# 26S proteasome regulatory subunit 6B (psmc4), Xenopus tropicalis

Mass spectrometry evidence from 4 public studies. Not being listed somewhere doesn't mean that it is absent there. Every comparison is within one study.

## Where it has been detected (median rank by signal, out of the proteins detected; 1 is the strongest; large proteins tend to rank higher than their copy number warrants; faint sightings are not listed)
- embryo; no. 210 of 1900 (1 study)
- toe tip with claw; no. 250 of 2100 (1 study)
- stratum corneum; no. 130 of 290 (1 study)
- toe tip; no. 380 of 2300 (1 study)
- back skin; no. 660 of 2100 (1 study)

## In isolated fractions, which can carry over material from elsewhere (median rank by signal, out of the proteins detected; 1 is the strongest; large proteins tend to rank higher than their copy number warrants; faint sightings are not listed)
- skin, stratum corneum; no. 230 of 1200 (1 study)

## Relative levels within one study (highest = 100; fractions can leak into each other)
- toe tip with claw 100, toe tip 46, back skin 22

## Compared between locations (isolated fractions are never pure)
- clawless outer toe tips vs back skin — Xenopus tropicalis — 2× higher (n=3)
- clawed inner toe tips vs back skin — Xenopus tropicalis — 4.9× higher (n=3)